**RNA polymerase I-specific transcription initiation factor RRN9 (RRN9) in Saccharomyces cerevisiae**

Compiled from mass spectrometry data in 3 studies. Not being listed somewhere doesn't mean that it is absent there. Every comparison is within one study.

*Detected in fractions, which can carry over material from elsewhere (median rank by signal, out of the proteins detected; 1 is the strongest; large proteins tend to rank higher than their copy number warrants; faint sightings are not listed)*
cultured cells, chromatin | rank 1000 of 4600 (1 study)

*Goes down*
chromatin fraction of alpha-factor G1-arrested Saccharomyces cerevisiae cells | Zeocin vs untreated, in wild-type cells | 2.5-fold (n=3)

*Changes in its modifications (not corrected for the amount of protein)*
T326 phosphorylation (P53437): Saccharomyces cerevisiae wild-type cells grown in synthetic dextrose complete medium | nitrogen starvation vs exponential growth, wild type | 8.2-fold lower (n=6)